Title: Proteins co-purifying with tagged human claudin-12 in dog MDCK-C7 kidney epithelial cells

MDCK-C7 dog kidney epithelial cells expressing human claudin-12, tagged at its N-terminus with a yellow or cyan fluorescent protein, were lysed and the claudin captured with an anti-GFP nanobody. Co-purifying proteins were measured by label-free mass spectrometry relative to pull-downs of free cytosolic GFP. Claudin-12 is an atypical family member that lacks the C-terminal PDZ-binding motif found in most claudins.

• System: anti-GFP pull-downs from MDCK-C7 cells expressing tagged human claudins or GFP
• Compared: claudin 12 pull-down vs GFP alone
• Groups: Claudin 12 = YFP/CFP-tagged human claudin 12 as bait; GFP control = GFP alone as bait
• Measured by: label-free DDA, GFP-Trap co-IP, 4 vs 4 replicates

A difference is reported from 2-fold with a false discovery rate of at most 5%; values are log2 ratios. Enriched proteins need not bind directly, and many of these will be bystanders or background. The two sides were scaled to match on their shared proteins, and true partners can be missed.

Of 1509 proteins tested, 246 were enriched.

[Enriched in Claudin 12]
symbol,accession,description,log2_fold_change
RNF5,E2QS10,Ring finger protein 5,+4.3
LSR,F1PKT2,Lipolysis stimulated lipoprotein receptor,+4.0
SLC35E1,E2RIR4,Solute carrier family 35 member E1,+3.6
TMX3,F1PIX5,Thioredoxin related transmembrane protein 3,+3.6
GLT8D1,E2QUC8,Glycosyltransferase 8 domain containing 1,+3.4
TMEM165,F1PU63,Transmembrane protein 165,+3.2
SSR3,J9P906,Signal sequence receptor subunit 3,+2.9
ADAM10,F1PGR0,ADAM metallopeptidase domain 10,+2.8
STOM,F1PFS1,Stomatin,+2.8
UPK1B,E2QUQ7,Tetraspanin,+2.8
RAP2B,J9NZ45,"RAP2B, member of RAS oncogene family",+2.8
RRAS2,F1P9Z4,RAS related 2,+2.6
B4GALT4,F1PX99,"Beta-1,4-galactosyltransferase 4",+2.6
TGFBR1,J9NST9,Receptor protein serine/threonine kinase,+2.6
OXA1L,F1PYA2,"OXA1L, mitochondrial inner membrane protein",+2.6
CDIPT,J9PAT0,CDP-diacylglycerol--inositol 3-phosphatidyltransferase,+2.6
TM9SF3,E2RSD0,Transmembrane 9 superfamily member,+2.5
SLC5A3,P31637,Sodium/myo-inositol cotransporter,+2.5
PISD,F1PHK8,"Phosphatidylserine decarboxylase proenzyme, mitochondrial",+2.5
ATP6AP2,E2RJH2,ATPase H+ transporting accessory protein 2,+2.5
TECR,F1PZL2,"Trans-2,3-enoyl-CoA reductase",+2.4
C20H19orf70,E2QZA1,MICOS complex subunit MIC13,+2.4
TMEM33,E2RMY0,Transmembrane protein 33,+2.4
ALG5,J9P6U5,"ALG5, dolichyl-phosphate beta-glucosyltransferase",+2.4
UQCC3,E2RGR8,Ubiquinol-cytochrome c reductase complex assembly factor 3,+2.3
B3GAT3,F1Q4I9,Galactosylgalactosylxylosylprotein 3-beta-glucuronosyltransferase,+2.3
GPAT3,E2RRI3,Glycerol-3-phosphate acyltransferase 3,+2.3
SEC61A1,P38377,Protein transport protein Sec61 subunit alpha isoform 1,+2.3
METTL7A,J9NTA1,Methyltransferase like 7A,+2.3
AFG3L2,E2QYF3,AFG3 like matrix AAA peptidase subunit 2,+2.3
EI24,F1PXS3,"EI24, autophagy associated transmembrane protein",+2.3
SLC25A3,F1PXY4,Uncharacterized protein,+2.3
RAB25,E2RQ15,Ras-related protein Rab-25,+2.3
COA1,J9NSM1,Cytochrome c oxidase assembly factor 1 homolog,+2.3
SEL1L,F1PVX5,Uncharacterized protein,+2.3
GPAA1,E2REN2,Glycosylphosphatidylinositol anchor attachment 1,+2.2
TMEM41B,E2R961,Transmembrane protein 41B,+2.2
IMMT,F6Y8P9,MICOS complex subunit MIC60,+2.2
SFXN3,F1P9J9,Sideroflexin,+2.2
TPP1,Q9XSB8,Tripeptidyl-peptidase 1,+2.2
LOC489992,F1Q342,Uncharacterized protein,+2.1
AGPAT2,E2R1F6,1-acyl-sn-glycerol-3-phosphate acyltransferase,+2.1
RABL3,E2R3T1,"RAB, member of RAS oncogene family like 3",+2.1
ARL8B,E2RE13,ADP ribosylation factor like GTPase 8B,+2.1
SLC2A1,F1PWN2,Solute carrier family 2 member 1,+2.1
ATP2A2,O46674,Sarcoplasmic/endoplasmic reticulum calcium ATPase 2,+2.1
SLC25A6,F1Q1J6,Solute carrier family 25 member 6,+2.1
APMAP,E2RPE9,Adipocyte plasma membrane associated protein,+2.1
CPT1A,F1PM56,Carnitine palmitoyltransferase 1A,+2.1
AGPAT4,F6Y4T4,1-acylglycerol-3-phosphate O-acyltransferase 4,+2.1
GPX8,J9NXG7,Glutathione peroxidase,+2.1
ATAD3A,E2QZ61,Uncharacterized protein,+2.1
SLC20A1,E2QUQ6,Phosphate transporter,+2.0
CLU,P25473,Clusterin,+2.0
TFRC,Q9GLD3,Transferrin receptor protein 1,+2.0
LPGAT1,F1P6I5,Lysophosphatidylglycerol acyltransferase 1,+2.0
SLC3A2,F1PRC5,Uncharacterized protein,+2.0
DAD1,E2R4X3,Dolichyl-diphosphooligosaccharide--protein glycosyltransferase subunit DAD1,+2.0
RAB18,J9NRZ2,"RAB18, member RAS oncogene family",+2.0
RHOG,E2R020,Ras homolog family member G,+1.9
AUP1,F6XB90,"AUP1, lipid droplet regulating VLDL assembly factor",+1.9
CHCHD3,E2R9V5,MICOS complex subunit,+1.9
TIMM50,E2RC78,Translocase of inner mitochondrial membrane 50,+1.9
CEPT1,E2QV13,Choline/ethanolamine phosphotransferase 1,+1.9
RAB29,F1P9G2,"RAB29, member RAS oncogene family",+1.9
ARL6IP6,E2R5V5,ADP ribosylation factor like GTPase 6 interacting protein 6,+1.9
TMEM120A,F1P7N5,Transmembrane protein 120A,+1.9
DAAM1,E2R292,Dishevelled associated activator of morphogenesis 1,+1.8
SMPD4,F1PK24,Sphingomyelin phosphodiesterase 4,+1.8
SLC16A1,F1PCQ3,Solute carrier family 16 member 1,+1.8
AMFR,F1PK72,Autocrine motility factor receptor,+1.8
UPK3A,E2QT48,Uroplakin 3A,+1.8
ABCA8,F6Y634,ATP binding cassette subfamily A member 8,+1.8
ATP2B1,E2R7S1,Calcium-transporting ATPase,+1.8
VDAC2,E2R948,Voltage dependent anion channel 2,+1.8
FLOT1,E2QSE3,Flotillin 1,+1.8
FAM162A,E2QRU5,Family with sequence similarity 162 member A,+1.7
SLC30A9,F1PHJ0,Solute carrier family 30 member 9,+1.7
HSD3B7,E2QS16,"Hydroxy-delta-5-steroid dehydrogenase, 3 beta- and steroid delta-isomerase 7",+1.7
SLC25A5,F1PRL5,Solute carrier family 25 member 5,+1.7
SLC25A11,E2R578,Solute carrier family 25 member 11,+1.7
F1PP57,F1PP57,Uncharacterized protein,+1.7
VDAC1,F1PRZ1,Voltage dependent anion channel 1,+1.7
FAF2,E2R2I4,Fas associated factor family member 2,+1.7
NDUFA9,E2RJR2,Uncharacterized protein,+1.7
UBE2G2,J9NY70,Ubiquitin conjugating enzyme E2 G2,+1.7
PLPP6,F1PUW1,Phospholipid phosphatase 6,+1.7
HSD17B12,E2RJ79,Hydroxysteroid 17-beta dehydrogenase 12,+1.7
PGRMC2,F1PN69,Progesterone receptor membrane component 2,+1.7
NRAS,F1PHV7,"NRAS proto-oncogene, GTPase",+1.6
SLC38A1,F6XT35,Solute carrier family 38 member 1,+1.6
NDUFB11,F1PG47,NADH:ubiquinone oxidoreductase subunit B11,+1.6
ABCD3,F1P843,ATP binding cassette subfamily D member 3,+1.6
TEX264,E2RAC8,Testis expressed 264,+1.6
EMD,J9P3Z7,Emerin,+1.6
TM9SF4,F1PWE3,Transmembrane 9 superfamily member,+1.6
YIPF3,E2RH62,Yip1 domain family member 3,+1.6
SYNJ2BP,F1P8B1,Uncharacterized protein,+1.6
RAB9A,P24408,Ras-related protein Rab-9A,+1.6
SLC7A1,E2QU34,Cationic amino acid transporter 1,+1.6
CCDC56,E2RNW4,Uncharacterized protein,+1.6
LBR,E2QV27,Lamin B receptor,+1.6
ATL3,F1PU09,Atlastin GTPase 3,+1.5
SSR4,E2QY54,Signal sequence receptor subunit 4,+1.5
OS9,F6XBT7,"OS9, endoplasmic reticulum lectin",+1.5
SLC15A4,F1PWH8,Solute carrier family 15 member 4,+1.5
NCLN,E2QY93,Nicalin,+1.5
SDF2,J9P9R6,Stromal cell derived factor 2,+1.5
YME1L1,J9NRR9,YME1 like 1 ATPase,+1.5
CANX,P24643,Calnexin,+1.5
RAP1B,E2R2K4,Uncharacterized protein,+1.5
CERS2,E2RQ68,Ceramide synthase 2,+1.5
ARL6IP5,E2R4I1,PRA1 family protein,+1.4
ERGIC2,E2QUT2,ERGIC and golgi 2,+1.4
GOLGA5,E2QWJ2,Golgin A5,+1.4
ZFPL1,E2RS23,Zinc finger protein like 1,+1.4
CAV2,O46550,Caveolin-2,+1.4
RAB5A,P18066,Ras-related protein Rab-5A,+1.4
CCDC47,E2RBH4,Coiled-coil domain containing 47,+1.4
SEC22B,E2R8Y3,Uncharacterized protein,+1.4
SEC61G,P60058,Protein transport protein Sec61 subunit gamma,+1.4
ADGRE5,Q2Q423,Adhesion G protein-coupled receptor E5,+1.4
TRABD,F1P930,TraB domain containing,+1.4
DHCR7,E2RNQ5,7-dehydrocholesterol reductase,+1.4
AIFM1,E2R541,Apoptosis inducing factor mitochondria associated 1,+1.4
SLC2A3,P47842,"Solute carrier family 2, facilitated glucose transporter member 3",+1.4
ALG2,F6X6I6,"ALG2, alpha-1,3/1,6-mannosyltransferase",+1.4
ATP5F1A,E2RNG2,ATP synthase subunit alpha,+1.4
SLC25A13,F1PSC0,Solute carrier family 25 member 13,+1.4
RAB6A,J9NYJ8,Uncharacterized protein,+1.4
LOC479708,F1Q0A0,Uncharacterized protein,+1.4
SQOR,E2QTQ8,Uncharacterized protein,+1.4
DNAJB11,P81999,DnaJ homolog subfamily B member 11,+1.4
RRAS,E2R5G6,RAS related,+1.4
RAB27A,Q1HE58,Ras-related protein Rab-27A,+1.4
NLRX1,E2RA47,NLR family member X1,+1.4
BDH1,E2RCC5,3-hydroxybutyrate dehydrogenase 1,+1.4
DHRS13,F1PPL5,Dehydrogenase/reductase 13,+1.4
HEATR1,E2R476,HEAT repeat containing 1,+1.3
SUCLG2,F1PTK1,Succinate--CoA ligase,+1.3
PSMC3,F1PBK7,Uncharacterized protein,+1.3
GLTP,F6PLL5,Uncharacterized protein,+1.3
FAR1,E2R4R9,Fatty acyl-CoA reductase,+1.3
TMCO1,E2RGT2,Calcium load-activated calcium channel,+1.3
SLC25A1,F1P808,Solute carrier family 25 member 1,+1.3
ASPH,J9P2Q3,Aspartate beta-hydroxylase,+1.3
E2QV49,E2QV49,Uncharacterized protein,+1.3
SLC27A4,J9P1R3,Solute carrier family 27 member 4,+1.3
CDC42,P60952,Cell division control protein 42 homolog,+1.3
ERGIC1,E2QTE3,Endoplasmic reticulum-golgi intermediate compartment 1,+1.3
FKBP11,F1P9T5,Peptidylprolyl isomerase,+1.3
FLVCR1,E2RSI2,Uncharacterized protein,+1.3
ATP5PB,E2QW06,Uncharacterized protein,+1.3
SPG7,E2R4F3,"SPG7, paraplegin matrix AAA peptidase subunit",+1.3
NDUFC2,E2RLB6,NADH dehydrogenase [ubiquinone] 1 subunit C2,+1.3
SACM1L,J9P4F0,SAC1 like phosphatidylinositide phosphatase,+1.3
RNF121,E2R5T4,Ring finger protein 121,+1.3
RPN2,F1PCT7,Dolichyl-diphosphooligosaccharide--protein glycosyltransferase subunit 2,+1.3
SDF4,F1P9P7,Stromal cell derived factor 4,+1.2
MTX1,F6Y4X7,Metaxin 1,+1.2
COX4I1,E2QUA8,Cytochrome c oxidase subunit 4I1,+1.2
PGRMC1,E2RJW8,Progesterone receptor membrane component 1,+1.2
SLC33A1,E2RTD2,Solute carrier family 33 member 1,+1.2
ABCB7,E2RST1,ATP binding cassette subfamily B member 7,+1.2
ABCB1,Q4PLA8,ATP binding cassette subfamily B member 1,+1.2
NUP205,F1PZ99,Nucleoporin 205,+1.2
UGGT1,E2RR16,UDP-glucose glycoprotein glucosyltransferase 1,+1.2
PLXNB2,F1P9S5,Plexin B2,+1.2
SLC16A3,E2QZD4,Solute carrier family 16 member 3,+1.2
CPD,E2R830,Carboxypeptidase D,+1.2
FASTKD5,E2RHP5,FAST kinase domains 5,+1.2
ARL1,E2RG67,ADP ribosylation factor like GTPase 1,+1.2
NPR3,E2R6Z0,Natriuretic peptide receptor 3,+1.2
ATP5PF,E2RL03,"ATP synthase-coupling factor 6, mitochondrial",+1.2
PBXIP1,E2RQK2,PBX homeobox interacting protein 1,+1.2
GALNT3,E2QY58,Polypeptide N-acetylgalactosaminyltransferase,+1.2
SPINT2,F1P984,"Serine peptidase inhibitor, Kunitz type 2",+1.2
FADS1,F1PZD7,Fatty acid desaturase 1,+1.2
ATP5F1B,F1PDB4,ATP synthase subunit beta,+1.2
RAB5B,E2QW69,"RAB5B, member RAS oncogene family",+1.2
PYCR1,F6XKI0,Pyrroline-5-carboxylate reductase,+1.2
PNPLA6,E2RIR2,Patatin like phospholipase domain containing 6,+1.2
ACAA2,F1PX50,Acetyl-CoA acyltransferase 2,+1.2
J9NZZ6,J9NZZ6,Uncharacterized protein,+1.2
F1Q2N5,F1Q2N5,Glutamate dehydrogenase,+1.2
ERGIC3,E2QW07,ERGIC and golgi 3,+1.1
SLC25A18,E2RD58,Solute carrier family 25 member 18,+1.1
ACAD11,E2R0X5,Acyl-CoA dehydrogenase family member 11,+1.1
MRPL16,J9NVJ0,Uncharacterized protein,+1.1
LOC100683871,E2RHH8,"ATP synthase subunit d, mitochondrial",+1.1
CDKAL1,E2RAI1,CDK5 regulatory subunit-associated protein 1-like 1,+1.1
VMP1,F1PHP3,Vacuole membrane protein 1,+1.1
LAMTOR1,E2QWJ8,"Late endosomal/lysosomal adaptor, MAPK and MTOR activator 1",+1.1
ATP2B4,F1PHQ7,Calcium-transporting ATPase,+1.1
CHST4,F1PIE6,Sulfotransferase,+1.1
DDOST,Q05052,Dolichyl-diphosphooligosaccharide--protein glycosyltransferase 48 kDa subunit,+1.1
PON2,P54832,Serum paraoxonase/arylesterase 2,+1.1
ATP5O,J9P621,Mitochondrial ATP synthase subunit OSCP subunit,+1.1
LNPK,F1PB16,"Lunapark, ER junction formation factor",+1.1
SDF2L1,E2RJV6,Stromal cell derived factor 2 like 1,+1.1
C15orf48,J9NSM2,Chromosome 15 open reading frame 48,+1.1
FA2H,F1P9W0,Fatty acid 2-hydroxylase,+1.1
HM13,E2RB96,Histocompatibility minor 13,+1.1
RALB,E2RLB2,RAS like proto-oncogene B,+1.1
STT3A,F1PJP5,Dolichyl-diphosphooligosaccharide--protein glycosyltransferase subunit STT3A,+1.1
E2R7F3,E2R7F3,Uncharacterized protein,+1.1
UFL1,F1PF47,UFM1 specific ligase 1,+1.1
SLC1A5,F1PPI5,Amino acid transporter,+1.1
ATAD1,E2RHY1,"ATPase family, AAA domain containing 1",+1.1
ESYT1,J9NRF6,Extended synaptotagmin 1,+1.1
RAB43,E2RP90,"RAB43, member RAS oncogene family",+1.1
CHP1,E2RPH3,Calcineurin like EF-hand protein 1,+1.0
ESYT2,F1P8K0,Extended synaptotagmin 2,+1.0
GANAB,F1Q4J0,Glucosidase II alpha subunit,+1.0
E2R4C5,E2R4C5,Uncharacterized protein,+1.0
STT3B,E2RG47,Dolichyl-diphosphooligosaccharide--protein glycosyltransferase subunit STT3B,+1.0
FAR2,E2R495,Fatty acyl-CoA reductase,+1.0
PYCR2,E2R5K3,Pyrroline-5-carboxylate reductase,+1.0
ATP1A1,P50997,Sodium/potassium-transporting ATPase subunit alpha-1,+1.0
PTDSS1,F1PL07,Phosphatidylserine synthase 1,+1.0
CLDN7,E2R5S3,Claudin,+1.0
C2CD2,F1PUX1,C2 calcium dependent domain containing 2,+1.0
MPP7,F1P8X0,Membrane palmitoylated protein 7,+1.0
NNT,F1PLG2,Nicotinamide nucleotide transhydrogenase,+1.0

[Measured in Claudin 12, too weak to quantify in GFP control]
symbol,accession,protein_name,matched_species,replicates_detected
CLDN12,P56749,Claudin-12,Homo sapiens,4/4
SLC7A5,F1PH98,Solute carrier family 7 member 5,Canis lupus,4/4
TRAM1,Q01685,Translocating chain-associated membrane protein 1,Canis lupus,4/4
DNAJB12,E2RGJ6,Uncharacterized protein,Canis lupus,4/4
RAP2C,F1PPL6,"RAP2C, member of RAS oncogene family",Canis lupus,4/4
COX18,F1PZW5,"COX18, cytochrome c oxidase assembly factor",Canis lupus,4/4
OAS2,F1PTR7,2-5-oligoadenylate synthetase 2,Canis lupus,4/4
NDUFAF1,E2RPE7,NADH:ubiquinone oxidoreductase complex assembly factor 1,Canis lupus,4/4
M6PR,E2R4C1,"Mannose-6-phosphate receptor, cation dependent",Canis lupus,4/4
TMEM45B,E2RAJ7,Transmembrane protein 45B,Canis lupus,4/4
RABAC1,Q8HY39,Prenylated Rab acceptor protein 1,Canis lupus,4/4
PARL,E2RQQ1,Presenilin associated rhomboid like,Canis lupus,4/4
CLDN3,Q95KM5,Claudin-3,Canis lupus,4/4
F1PDJ2,F1PDJ2,Uncharacterized protein,Canis lupus,4/4
ALG1,E2QXG7,Uncharacterized protein,Canis lupus,4/4
MAIP1,E2R274,Uncharacterized protein,Canis lupus,4/4
C11H5orf15,J9P0A8,Chromosome 11 C5orf15 homolog,Canis lupus,4/4
GJA1,Q6S9C0,Gap junction alpha-1 protein,Canis lupus,4/4
KDSR,F1PVE4,3-ketodihydrosphingosine reductase,Canis lupus,4/4
ABCB10,F1P7B6,ATP binding cassette subfamily B member 10,Canis lupus,4/4
QSOX2,F1PCH0,Sulfhydryl oxidase,Canis lupus,4/4
SFXN4,F1P865,Sideroflexin 4,Canis lupus,4/4

Apart from the bait, the enriched proteins include the tricellular tight junction protein LSR (angulin-1) and the dog cells' own claudin-3, which was absent from the GFP control. The E3 ligase RNF5 and many ER membrane proteins (TMX3, SSR3, SSR4, SEC61A1, TRAM1) also co-purify, as is common for overexpressed membrane baits.